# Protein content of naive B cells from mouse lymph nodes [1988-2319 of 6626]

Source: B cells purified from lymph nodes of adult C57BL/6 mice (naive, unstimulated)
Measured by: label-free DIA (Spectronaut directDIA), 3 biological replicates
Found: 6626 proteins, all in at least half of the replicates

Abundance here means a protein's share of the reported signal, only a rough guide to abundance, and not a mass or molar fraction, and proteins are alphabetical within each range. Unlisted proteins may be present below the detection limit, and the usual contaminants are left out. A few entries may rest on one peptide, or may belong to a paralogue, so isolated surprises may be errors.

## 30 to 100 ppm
Aak1
Abcf2
Abraxas2
Acat2
Acox3
Acsl1
Actr10
Acy1
Adar
Adnp
Adpgk
Adss1
Agfg1
Agps
Apaf1
Appl1
Arf4
Arfgap2
Arfip1
Arhgap26
Arl1
Armc8
Armt1
Arpc1a
Asl
Aspscr1
Atg7
Atp1b3
Atp6v1c1
B4galnt1
Bacc1
Bod1l
Btaf1
Btf3l4
C2cd2l
Cab39l
Carmil2
Cars1
Ccdc50
Cd40
Cd55
Cd72
Cdk13
Cdk2
Cds2
Cfdp1
Chd8
Chmp1a
Chuk
Clpp
Cmah
Cntrl
Cops5
Cops6
Coro2a
Cpox
Cr1l
Crocc
Cryl1
Csnk1a1
Ctsa
Cwc15
Dcun1d1
Ddx41
Ddx55
Dennd3
Dera
Dhx29
Dhx36
Dnaja3
Drap1
Drg2
Edc3
Efl1
Elf1
Eloc
Elp2
Elp3
Emc1
Erbin
Ethe1
Exosc1
Fam3c
Fhod1
Foxk1
Fryl
G3bp2
Galnt1
Gatd1
Gfpt1
Gga1
Gimap5
Gltp
Gmppa
Gnpda1
Golga3
Gpkow
Grap2
Gsk3b
Gstm1
Gstt2
Gtf2f2
Gtf2i
H2-Q7
Hdac2
Hspbp1
Igbp1
Igtp
Ints10
Ints7
Ints9
Iqsec1
Irak4
Irf3
Irf5
Kat6a
Kat7
Kdm1a
Kif2a
Kpna1
Kpna6
Lamp1
Lamtor1
Las1l
Limd1
Lpcat1
Lrch3
Lsm3
Lsm7
Luc7l
Lzic
Man1a1
Man2c1
Map4k2
Marcksl1
Mavs
Mbd2
Mms19
Mob4
Mon2
Morf4l1
Mpst
Mrpl12
Mrps27
Msra
Mthfs
Mtmr3
Mtnd5
Mtr
Myef2
Myo5a
Naa50
Napg
Nat2
Nbas
Ncbp2
Nceh1
Nck1
Ncoa3
Ncor1
Ndufa2
Ndufa5
Ndufa6
Ndufa7
Ndufb9
Nelfa
Nelfcd
Nfatc1
Nfatc2ip
Nfyc
Nif3l1
Nipsnap2
Nol6
Nosip
Nr3c1
Nras
Nrbp1
Nt5dc1
Nudt5
Nup188
Nup50
Nup54
Nutf2
Nvl
Ostc
Otulin
P01631, Ig kappa chain V-II region 26-10
Pacsin2
Paf1
Pak1ip1
Parn
Parp2
Parvg
Pcf11
Pcyox1
Pdlim1
Pdxk
Pgm3
Pgrmc1
Phf6
Phf8
Pigs
Plac8
Plcl2
Plekha2
Pnpt1
Polr2h
Ppat
Ppie
Ppig
Ppil2
Ppme1
Ppp1r11
Ppp2r5a
Prkag1
Prrc1
Prrc2a
Psmb6
Psmd9
Psph
Ptgr2
Ptp4a2
Ptpn2
Ptpn23
Pus1
Pus7
Rab3gap2
Rab5b
Rap2c
Rbbp5
Rbm5
Rbx1
Rdh12
Rfc4
Rin3
Riox2
Rnf114
Rnf20
Rnf40
Rpp30
Rragc
Rrp1
Rsf1
Runx1
Sar1a
Scaf11
Scamp3
Scpep1
Sec61a2
Seh1l
Sgta
Sh3gl1
Sirt7
Slc25a20
Smap
Smc6
Smg1
Snrpc
Snx27
Spr
Srp14
Ssu72
Stat2
Stk38
Strip1
Stxbp3
Sugp1
Sumo2
Supv3l1
Syf2
Taok3
Tasor
Tbk1
Tbl1x
Tcirg1
Terf2
Tex10
Tfg
Tgtp2/Tgtp1
Thoc5
Tm9sf3
Tmed7
Tnfaip8l2
Tnks1bp1
Tom1
Tor3a
Tradd
Traf5
Trappc11
Trim33
Trim5
Trir
Trmt2a
Trmt6
Tsc22d4
Tuba3a
Tubg1
Tubgcp2
Tubgcp3
Tubgcp6
Uba3
Ube2z
Ubr1
Ubr5
Uckl1
Ufd1
Uhrf2
Unc13d
Unc45a
Usp47
Utp14a
Utp15
Vat1
Vbp1
Vps13c
Vps18
Vps33a
Vps33b
Vps52
Wapl
Wdr18
Wdr3
Wdr33
Wdr46
Wdr81
Wdr91
Wnk1
Wtap
Ykt6
Zc3h15
Zmpste24
Zyx